# Gallus gallus TBC1D8B (TBC1 domain family member 8B) [F1NGZ2]

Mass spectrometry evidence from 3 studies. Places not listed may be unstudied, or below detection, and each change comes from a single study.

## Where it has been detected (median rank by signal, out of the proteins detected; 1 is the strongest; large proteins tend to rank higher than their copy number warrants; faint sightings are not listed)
brain  #3400 of 6300 (1 study)
bursa of Fabricius (Gallus gallus with Reticuloendotheliosis virus)  #3500 of 5600 (1 study)

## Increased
day 15 vs day 1 of chondrogenic culture, in chondrogenic micromass cultures from chicken embryonic limb bud chondroprogenitor cells: 1.9× (n=3)
day 6 vs day 1 of chondrogenic culture, in chondrogenic micromass cultures from chicken embryonic limb bud chondroprogenitor cells: 2.6× (n=3)